## Thiosulfate

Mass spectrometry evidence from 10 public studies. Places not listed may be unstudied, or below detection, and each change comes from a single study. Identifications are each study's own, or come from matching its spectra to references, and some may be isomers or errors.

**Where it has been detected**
  larva (Danio rerio)	1 study
  fibroblasts (Homo sapiens)	1 study
  blood plasma (Homo sapiens)	1 study
  blood serum (Homo sapiens)	1 study
  SEM cells (Homo sapiens)	1 study
  kidney cortex (Mus musculus)	1 study
  duodenum (Mus musculus)	1 study
  liver (Mus musculus)	1 study
  bone marrow-derived macrophages (Mus musculus)	1 study
  feces (Mus musculus)	1 study

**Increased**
  I3IN002 vs DMSO [human SEM B-ALL leukemia cells]: 3.3-fold (n=3)

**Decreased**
  LPS priming and ATP stimulation vs untreated [bone marrow-derived macrophages from mice, cultured with L929-conditioned medium]: 2.1-fold (n=4)